# Amidophosphoribosyltransferase 2, chloroplastic (ASE2) in Arabidopsis thaliana [Q9STG9]

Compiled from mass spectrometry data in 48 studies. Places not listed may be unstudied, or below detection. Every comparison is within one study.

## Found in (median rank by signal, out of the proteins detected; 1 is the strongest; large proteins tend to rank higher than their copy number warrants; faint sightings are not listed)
seed | rank 580 of 7800 (1 study)
cultured cells | rank 880 of 5100 (2 studies, 730 to 1000)
shoot | rank 850 of 4400 (5 studies, 470 to 3400)
rosette | rank 990 of 4000 (2 studies, 880 to 1100)
whole plant | rank 1200 of 4600 (5 studies, 840 to 5800)
seedling | rank 1200 of 3800 (15 studies, middle half 1000 to 1400)
seedling (Arabidopsis thaliana with Actinacidiphila cocklensis) | rank 1200 of 2400 (1 study)
root | rank 1800 of 5700 (6 studies, 880 to 3600)
seedling (Arabidopsis thaliana with Actinacidiphila bryophytorum) | rank 1200 of 2400 (1 study)
leaf | rank 1400 of 2800 (11 studies, middle half 1100 to 1500)
dry seed | rank 1400 of 2800 (1 study)
cell suspension culture | rank 2300 of 4800 (1 study)
mature pollen | rank 2200 of 3700 (1 study)
leaf epidermis (Arabidopsis thaliana with Fusarium graminearum) | rank 2300 of 3600 (1 study)

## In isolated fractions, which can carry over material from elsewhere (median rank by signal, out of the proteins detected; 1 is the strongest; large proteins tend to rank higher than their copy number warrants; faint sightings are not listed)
cotyledon, soluble fraction | rank 540 of 1800 (1 study)
seed, polysomes | rank 1400 of 6400 (1 study)
seed, monosomes | rank 1600 of 6300 (1 study)

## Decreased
bpg2 mutant with heterozygous uS10c deletion vs wild type — 3-day-old Arabidopsis thaliana seedlings — 1.8× (n=3)
150 mM NaCl for 2 days vs untreated, in Col-0 — seedlings of Arabidopsis thaliana Col-0 — 1.7× (n=3)
lincomycin vs untreated, in Col-0 — 6-day-old Arabidopsis thaliana Col-0 seedlings — 3.3× (n=3)

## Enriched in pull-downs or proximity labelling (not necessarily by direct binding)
K48-linked tetraubiquitin pull-down vs monoubiquitin — pull-downs from leaves of four-week-old Arabidopsis thaliana plants 24 h after spraying with 0.5 mM salicylic acid — quantified only in K48 chains (n=3)
M1-linked tetraubiquitin pull-down vs monoubiquitin — pull-downs from leaves of four-week-old Arabidopsis thaliana plants 24 h after spraying with 0.5 mM salicylic acid — quantified only in M1 chains (n=3)